TRM4B – S-adenosyl-L-methionine-dependent methyltransferases superfamily protein in Arabidopsis thaliana

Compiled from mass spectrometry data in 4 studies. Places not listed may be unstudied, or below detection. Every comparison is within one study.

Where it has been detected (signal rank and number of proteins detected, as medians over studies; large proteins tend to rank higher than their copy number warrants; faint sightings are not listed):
mature pollen: rank 1400 of 3700 (1 study)
seedling: rank 3700 of 6800 (1 study)

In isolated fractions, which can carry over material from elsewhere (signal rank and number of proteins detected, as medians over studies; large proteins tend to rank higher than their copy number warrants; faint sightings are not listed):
cell suspension culture, soluble fraction: rank 970 of 6000 (1 study)

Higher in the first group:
imbibed (48 h) vs after-ripened seeds, monosomal fraction [seeds of Arabidopsis thaliana accession Col-0]: 7.7× (n=3)